**Col11a2 (Collagen type XI alpha 2 chain) in Rattus norvegicus [F6T0B3]**

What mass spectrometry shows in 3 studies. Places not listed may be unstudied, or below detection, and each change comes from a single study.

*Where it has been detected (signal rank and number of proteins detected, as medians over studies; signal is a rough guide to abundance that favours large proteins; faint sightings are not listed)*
* RCS cells | rank 480 of 3400 (1 study)
* cochlea | rank 760 of 2000 (1 study)

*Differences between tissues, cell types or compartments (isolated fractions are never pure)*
* femoral bone tissue of rats; defect callus with scaffold vs contralateral bone, non-diabetic rats, 21 days: 2.4-fold lower (n=4)
* femoral bone tissue of rats; defect callus with scaffold vs contralateral bone, diabetic rats, 21 days: 1.7-fold lower (n=4)